Pseudomonas aeruginosa PA4445 GTP cyclohydrolase 1 type 2 homolog

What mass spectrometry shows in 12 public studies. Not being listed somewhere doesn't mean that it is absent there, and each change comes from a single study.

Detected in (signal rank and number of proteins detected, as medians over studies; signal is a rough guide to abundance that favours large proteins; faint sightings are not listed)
  cultured cells | #1100 of 2800 (10 studies, middle half 960 to 1500)
  cultured cells (Pseudomonas aeruginosa with Pseudomonas phage phiKZ) | #1600 of 3000 (2 studies, 1500 to 1700)
  intracellular in epithelial cells (Pseudomonas aeruginosa with Homo sapiens) | #2800 of 4200 (1 study)

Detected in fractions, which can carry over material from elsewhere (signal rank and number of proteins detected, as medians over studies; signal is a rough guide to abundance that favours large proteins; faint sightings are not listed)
  cultured cells, soluble fraction | #670 of 2200 (1 study)

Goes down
  oxaborole-resistant mutant 11 vs wild type, in Pseudomonas aeruginosa cultured in LB medium to early stationary phase: 2.5× (n=4)